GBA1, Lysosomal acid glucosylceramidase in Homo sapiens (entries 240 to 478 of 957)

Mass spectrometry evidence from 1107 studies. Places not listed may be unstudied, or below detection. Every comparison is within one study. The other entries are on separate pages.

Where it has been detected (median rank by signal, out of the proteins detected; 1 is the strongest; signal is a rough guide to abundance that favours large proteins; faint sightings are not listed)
* 92-1 cells | rank 1100 of 2900 (1 study)
* glioma stem cells | rank 1800 of 7000 (3 studies, 1700 to 2000)
* OV81.2 cells | rank 1800 of 7200 (1 study)
* patient-derived tumoroids | rank 1700 of 6600 (1 study)
* fibroblasts (Homo sapiens with Murine respirovirus) | rank 1800 of 7300 (1 study)
* OVCAR-3 cells | rank 2000 of 8700 (2 studies, 1300 to 2700)
* nasal epithelium ALI culture | rank 1400 of 4300 (1 study)
* adipocytes | rank 1200 of 3000 (1 study)
* RCC4 cells | rank 1700 of 6300 (1 study)
* stem cell-derived islets | rank 1500 of 4700 (1 study)
* SK-N-BE(2) cells (Homo sapiens with Human alphaherpesvirus 3) | rank 1600 of 5600 (1 study)
* SW1710 cells | rank 1100 of 2500 (1 study)
* SW1990 cells | rank 1800 of 7000 (1 study)
* retinal pigment epithelium | rank 1800 of 7100 (1 study)
* QH cells | rank 1300 of 3500 (1 study)
* Hep3B2.1-7 cells | rank 1800 of 6600 (1 study)
* tubulointerstitium | rank 780 of 1300 (1 study)
* COR-L24 cells | rank 2000 of 8500 (1 study)
* differentiated SH-SY5Y cells | rank 800 of 1300 (1 study)
* A431 cells | rank 2000 of 7900 (3 studies, 1300 to 2800)
* amniotic fluid cells | rank 930 of 1800 (3 studies, 750 to 1400)
* LS1034 cells | rank 2000 of 7900 (1 study)
* 1411H cells | rank 1000 of 2100 (1 study)
* umbilical vein endothelial cells | rank 1700 of 5600 (4 studies, 1000 to 2300)
* adrenal gland | rank 1800 of 6300 (3 studies, 1100 to 1900)
* AML blasts | rank 1700 of 5800 (2 studies, 1100 to 2300)
* exocrine pancreas parenchyma | rank 1700 of 5900 (1 study)
* PC-3 cells | rank 1700 of 5800 (10 studies, middle half 1400 to 2200)
* SU.86.86 cells | rank 2000 of 7900 (1 study)
* myotubes | rank 1400 of 3700 (2 studies, 1200 to 1500)
* A549 cells | rank 1800 of 6300 (26 studies, middle half 1400 to 2300)
* monocytes | rank 1200 of 2800 (3 studies, 780 to 1600)
* imBMEP-A cells | rank 1300 of 3500 (1 study)
* bone marrow plasma cells | rank 1600 of 4900 (2 studies, 1200 to 2000)
* hippocampal graft (Homo sapiens with Mus musculus) | rank 2000 of 7600 (1 study)
* HFFF-TERT fibroblasts | rank 1900 of 6900 (2 studies, 1400 to 2300)
* induced hepatocytes | rank 1700 of 5900 (1 study)
* enteroids | rank 1800 of 6300 (1 study)
* PL-21 cells | rank 1700 of 5700 (1 study)
* paraganglioma | rank 1300 of 3500 (1 study)
* DU145 cells | rank 1800 of 6200 (2 studies, 1600 to 2000)
* rectal cancer | rank 1500 of 4000 (1 study)
* cancer cell lines | rank 1900 of 6900 (2 studies, 1700 to 2100)
* LP-1 cells | rank 2100 of 8100 (1 study)
* pancreatic cancer cell lines | rank 1400 of 3500 (1 study)
* MCF-7 cells | rank 1600 of 4600 (28 studies, middle half 1400 to 2000)
* Flp-In 293 cells | rank 2000 of 7700 (1 study)
* 1321N1 cells | rank 2400 of 11000 (1 study)
* Caco-2 cells (Homo sapiens with Severe acute respiratory syndrome coronavirus 2) | rank 1700 of 5100 (4 studies, 1200 to 2200)
* JHOC-5 cells | rank 1900 of 6900 (2 studies, 1200 to 2700)
* nasal epithelium ALI culture (Homo sapiens with Severe acute respiratory syndrome coronavirus 2) | rank 1500 of 4300 (1 study)
* intestinal epithelial cell monolayers | rank 1700 of 5500 (1 study)
* dermal lymphatic endothelial cells | rank 1600 of 4600 (1 study)
* AC16 cells | rank 1900 of 6500 (2 studies)
* SIG-M5 cells | rank 1800 of 5800 (1 study)
* bladder cancer cell lines | rank 1600 of 4900 (1 study)
* KURAMOCHI cells | rank 1700 of 5100 (1 study)
* 2102Ep cells | rank 1300 of 3200 (1 study)
* A-498 cells | rank 1700 of 5300 (2 studies)
* low-density neutrophils | rank 1400 of 3200 (1 study)
* MEL202 R625G-DEG cells | rank 2100 of 7900 (1 study)
* bronchial epithelial cells | rank 1600 of 4600 (2 studies, 1400 to 1900)
* cardiac microtissue | rank 1400 of 3300 (1 study)
* tear fluid | rank 1200 of 2700 (4 studies, 760 to 1300)
* IMR-90 cells | rank 2100 of 7500 (1 study)
* HFFF-TERT fibroblasts (Homo sapiens with Vaccinia virus) | rank 2000 of 6900 (2 studies, 1600 to 2400)
* cerebrospinal fluid | rank 860 of 1200 (3 studies, 630 to 1000)
* MKL-1 cells (Homo sapiens with Merkel cell polyomavirus) | rank 1500 of 3900 (1 study)
* iPSC-derived myoblasts | rank 1800 of 5700 (1 study)
* OCI-AML5 cells | rank 1900 of 5900 (1 study)
* U2OS cells | rank 1700 of 5000 (19 studies, middle half 1100 to 2400)
* dentate gyrus | rank 1700 of 4900 (1 study)
* Flp-In T-REx 293 cells | rank 2200 of 8300 (1 study)
* B cells | rank 1100 of 2000 (1 study)
* iPSC-derived cardiomyocytes | rank 1900 of 6100 (6 studies, 1600 to 2500)
* meibomian gland carcinoma cells | rank 1500 of 3800 (1 study)
* exocrine pancreas | rank 1900 of 5800 (2 studies, 1600 to 2100)
* lentoid bodies | rank 2300 of 8700 (1 study)
* A549 cells (Homo sapiens with Influenza A virus) | rank 2100 of 7100 (4 studies, 1100 to 2800)
* OPM-2 cells | rank 2200 of 8100 (1 study)
* oral squamous cell carcinoma tissue | rank 1000 of 1700 (1 study)
* SNU-423 cells | rank 2000 of 6600 (1 study)
* MDA-MB-415 cells | rank 1600 of 4000 (1 study)
* ERα-CALUX cells | rank 1700 of 4700 (1 study)
* SKOV3-IP1 cells | rank 2000 of 6300 (1 study)
* BT-474 cells | rank 1900 of 5800 (4 studies, 1700 to 2000)
* THP-1 cells (Homo sapiens with Mycobacterium marinum) | rank 1400 of 3100 (1 study)
* urothelial tumor cells | rank 1500 of 3700 (1 study)
* SK-MEL-147 cells | rank 2200 of 8000 (1 study)
* 293T cells | rank 1800 of 5400 (2 studies, 1500 to 2100)
* pancreatic islets | rank 1700 of 4700 (3 studies, 1300 to 2200)
* RERF-LC-KJ cells | rank 1400 of 3300 (1 study)
* carotid atherosclerotic plaque | rank 1700 of 4400 (1 study)
* MRC-5 cells | rank 1500 of 3500 (3 studies, 700 to 2300)
* 293T cells (Homo sapiens with Severe acute respiratory syndrome coronavirus 2) | rank 2200 of 7600 (1 study)
* BJ fibroblasts | rank 1300 of 2500 (1 study)
* MDA-MB-435 cells | rank 1100 of 2000 (1 study)
* OE33 cells | rank 1900 of 5500 (1 study)
* CHP-212 cells | rank 1100 of 1900 (1 study)
* 451Lu cells | rank 1600 of 4000 (1 study)
* neurons | rank 1900 of 5800 (1 study)
* articular chondrocytes | rank 1600 of 4000 (2 studies, 380 to 2900)
* pleura | rank 1900 of 5500 (1 study)
* MFM223 and MDA-MB-231 cells | rank 2100 of 6900 (1 study)
* Capan-2 cells | rank 1300 of 2400 (3 studies, 1100 to 1400)
* JJN-3 cells | rank 2400 of 8400 (1 study)
* DKFZ-BT40 cells | rank 1900 of 5600 (1 study)
* CuFi-5 cells | rank 1600 of 3700 (1 study)
* NCI-H1568 cells | rank 2200 of 7200 (1 study)
* cartilage chondrocytes | rank 1400 of 3100 (1 study)
* epidermis of skin equivalent | rank 1600 of 3700 (1 study)
* T47D cells | rank 1700 of 4300 (8 studies, middle half 1300 to 1900)
* LS174T cells | rank 1800 of 4700 (2 studies, 1200 to 2400)
* LN-229 cells | rank 1400 of 2900 (1 study)
* THP-1 cells | rank 1900 of 5100 (15 studies, middle half 1400 to 2700)
* epithelial cells | rank 1400 of 2900 (1 study)
* MDA-MB-231 cells | rank 1800 of 4900 (29 studies, middle half 1300 to 2400)
* kidney tubules | rank 1900 of 5000 (1 study)
* ovarian clear cell carcinoma cells | rank 2100 of 6100 (1 study)
* thyroid gland | rank 1700 of 4100 (2 studies)
* SUM159PT cells | rank 2000 of 5600 (4 studies, 1800 to 2400)
* cerebral cortex | rank 2000 of 5600 (3 studies, 1300 to 3100)
* SNU-C5 cells (Homo sapiens with Escherichia coli) | rank 2500 of 9100 (1 study)
* Caco-2 cells | rank 1900 of 4900 (6 studies, 1200 to 2800)
* SK-N-SH cells (Homo sapiens with Severe acute respiratory syndrome coronavirus 2) | rank 1800 of 4600 (1 study)
* chorionic villi | rank 1000 of 1500 (1 study)
* pelvis bone marrow | rank 2000 of 5500 (1 study)
* esophagus | rank 2000 of 5800 (3 studies, 790 to 2500)
* WM-266-4 cells | rank 1300 of 2500 (1 study)
* Mono-Mac-6 cells | rank 2100 of 6000 (1 study)
* QBI-293 cells | rank 2200 of 7000 (1 study)
* SCC-25 cells | rank 1500 of 3300 (1 study)
* A375 cells | rank 2100 of 5900 (12 studies, middle half 1900 to 2200)
* BE(2)-C cells | rank 2000 of 5400 (2 studies, 1600 to 2400)
* kidney tubulointerstitium | rank 2200 of 6800 (1 study)
* MIA PaCa-2 cells | rank 2100 of 6100 (9 studies, middle half 1600 to 2400)
* A549-ACE2 cells (Homo sapiens with Severe acute respiratory syndrome-related coronavirus) | rank 2100 of 5700 (1 study)
* SNU-C5 cells | rank 2400 of 8000 (1 study)
* SK-N-BE(2) cells | rank 2200 of 6600 (2 studies, 1400 to 3000)
* SW480 cells | rank 2300 of 6900 (7 studies, 1200 to 4400)
* HepaRG cells | rank 1300 of 2300 (2 studies, 1000 to 1600)
* SNU-387 cells | rank 2200 of 6300 (2 studies, 1900 to 2500)
* liver metastasis | rank 2300 of 7000 (1 study)
* medulloblastoma tumor | rank 2500 of 8300 (1 study)
* iPSC-derived retinal pigment epithelium | rank 2400 of 7600 (1 study)
* dermal microvascular endothelial cells | rank 2300 of 6700 (2 studies, 1900 to 2600)
* mesangial cells | rank 2300 of 6800 (1 study)
* lung tumor | rank 2100 of 5700 (4 studies, 1300 to 2600)
* EOL-1 cells | rank 2100 of 5900 (1 study)
* double-positive cells | rank 2100 of 5800 (1 study)
* kidney | rank 1700 of 3900 (5 studies, 1600 to 2500)
* pheochromocytoma cells | rank 1700 of 3600 (1 study)
* colon mucosa | rank 1700 of 3700 (4 studies, 1400 to 2500)
* pancreatic neuroendocrine neoplasm | rank 2300 of 7000 (1 study)
* kidney cortex | rank 2200 of 6200 (1 study)
* neuroepithelial stem cells | rank 1600 of 3200 (1 study)
* iPSC-derived neurons | rank 2300 of 6900 (5 studies, 1100 to 2400)
* SK-N-BE(2)-C cells | rank 1900 of 4700 (1 study)
* midbrain organoids | rank 1900 of 4400 (2 studies, 1600 to 2200)
* breast tumor | rank 1900 of 4400 (6 studies, 1200 to 2800)
* pancreatic stroma | rank 1300 of 2000 (1 study)
* MM.1S cells | rank 2100 of 5600 (8 studies, middle half 2000 to 2800)
* AMO-1 cells | rank 2100 of 5300 (1 study)
* metastatic pancreatic ductal adenocarcinoma tumor | rank 2400 of 7000 (1 study)
* CD4+ CAR-T cells | rank 2000 of 5100 (1 study)
* A549 cells (Homo sapiens with Human adenovirus C serotype 5) | rank 2100 of 5600 (1 study)
* blood neutrophils | rank 1800 of 3900 (8 studies, middle half 1100 to 1900)
* Panc-1 cells | rank 2300 of 6600 (5 studies, 1600 to 3400)
* MDA-MB-468 cells | rank 2300 of 6200 (4 studies, 1800 to 3600)
* HK-2 cells | rank 2000 of 4600 (2 studies, 1300 to 2600)
* embryonic stem cells | rank 2800 of 9000 (3 studies, 2300 to 3600)
* prostate tumor orthograft (Homo sapiens with Mus musculus) | rank 1600 of 3000 (1 study)
* ovarian tumor | rank 2500 of 7300 (3 studies, 2400 to 2700)
* KYSE-270 cells | rank 2600 of 8300 (1 study)
* Huh7 cells (Homo sapiens with Dengue virus) | rank 1200 of 1800 (1 study)
* OCI-AML2 cells | rank 2300 of 6100 (1 study)
* cerebral organoids | rank 2200 of 5700 (6 studies, 1200 to 2400)
* frontal cortex | rank 2200 of 5500 (2 studies, 2000 to 2400)
* MM6 cells | rank 2300 of 5900 (1 study)
* aortic valve | rank 1800 of 3800 (1 study)
* OVSAHO cells | rank 2100 of 5000 (1 study)
* HFF cells infected with parasites (Toxoplasma gondii with Homo sapiens) | rank 1900 of 4000 (1 study)
* medulloblastoma | rank 2600 of 7700 (2 studies, 2500 to 2700)
* PLB-985 cells | rank 2300 of 5900 (1 study)
* Ewing sarcoma xenograft tumors (Homo sapiens with Mus musculus) | rank 2200 of 5600 (1 study)
* breast | rank 2300 of 5900 (1 study)
* H1944 cells | rank 1500 of 2700 (1 study)
* fibroblastic foci | rank 1500 of 2700 (1 study)
* H1299 cells | rank 2600 of 7500 (2 studies, 1500 to 3700)
* neutrophils | rank 1700 of 3200 (3 studies, 1400 to 2100)
* LS180 cells | rank 3100 of 11000 (1 study)
* BT-20 cells | rank 2300 of 6000 (2 studies, 1500 to 3100)
* diffuse intrinsic pontine glioma cells | rank 1500 of 2600 (1 study)
* carotid artery | rank 1400 of 2200 (1 study)
* cytotrophoblast progenitor cells | rank 1600 of 2900 (1 study)
* HT-1080 cells | rank 2100 of 5000 (5 studies, 1600 to 2400)
* DLD-1 cells | rank 2500 of 6600 (5 studies, 2100 to 2800)
* Hs 766T cells | rank 1600 of 2700 (1 study)
* H4 neuroglioma cells | rank 1800 of 3500 (1 study)
* OCI-AML3 cells | rank 2200 of 5200 (2 studies, 1900 to 2400)
* HEK293 cells | rank 2500 of 6700 (36 studies, middle half 1800 to 2900)
* mature monocyte-derived dendritic cells | rank 1900 of 3800 (1 study)
* pancreatic cancer cells | rank 2400 of 6300 (3 studies, 410 to 2500)
* A549 cells (Homo sapiens with Severe acute respiratory syndrome coronavirus 2) | rank 1800 of 3600 (3 studies, 1700 to 2000)
* SK-MEL-239 cells | rank 2100 of 4700 (1 study)
* air-liquid interface bronchial epithelial cultures (Homo sapiens with Rhinovirus C) | rank 1300 of 1900 (1 study)
* U251 cells | rank 2300 of 5400 (3 studies, 940 to 2300)
* monocyte-derived mature dendritic cells (Homo sapiens with Human alphaherpesvirus 2) | rank 1900 of 3900 (1 study)
* Ishikawa cells | rank 2300 of 5400 (2 studies, 2100 to 2400)
* HCCLM3 cells | rank 2400 of 5800 (1 study)
* HT-29 cells | rank 2700 of 7500 (5 studies, 1400 to 2900)
* SW620 cells | rank 2500 of 6800 (3 studies, 1800 to 3500)
* ME-1 cells | rank 2300 of 5800 (1 study)
* lung | rank 2400 of 5800 (5 studies, 1200 to 2700)
* synovial membrane | rank 2600 of 7000 (1 study)
* intestinal organoid monolayers (Homo sapiens with microbial community) | rank 2500 of 6300 (1 study)
* trophoblast stem cells | rank 2200 of 5200 (2 studies, 2000 to 2500)
* pluripotent stem cells | rank 2300 of 5600 (1 study)
* NIH:OVCAR-3 cells | rank 2200 of 4900 (1 study)
* WaGa cells (Homo sapiens with Merkel cell polyomavirus) | rank 2000 of 4200 (1 study)
* urothelial tumoroids | rank 1900 of 3800 (1 study)
* infrarenal aorta | rank 1500 of 2300 (1 study)
* NB4 cells | rank 2200 of 4900 (2 studies, 1600 to 2800)
* peripheral blood AML blasts | rank 2300 of 5500 (1 study)
* ECRF24 cells | rank 1800 of 3300 (1 study)
* thoracic aorta | rank 2600 of 6800 (1 study)
* HEK293T cells | rank 2400 of 5800 (35 studies, middle half 1800 to 2700)
* colorectal tumor | rank 2300 of 5100 (4 studies, 1500 to 4200)
* HEK293 Flp-In cells | rank 2900 of 8400 (1 study)
* A549-ACE2 cells (Homo sapiens with Severe acute respiratory syndrome coronavirus 2) | rank 2400 of 5400 (2 studies, 2100 to 2600)
* occipital artery | rank 2100 of 4200 (1 study)
* SK-HEP-1 cells | rank 1900 of 3600 (1 study)
* hippocampus | rank 2100 of 4100 (1 study)
* vertebra | rank 2400 of 5700 (1 study)
* testis | rank 2400 of 5700 (1 study)
* vertebra bone marrow | rank 2400 of 5400 (1 study)
* hESC-derived organoids | rank 2700 of 7200 (1 study)
* H226 cells | rank 1800 of 3100 (1 study)
* monocytes (Homo sapiens with Zika virus) | rank 1700 of 2800 (1 study)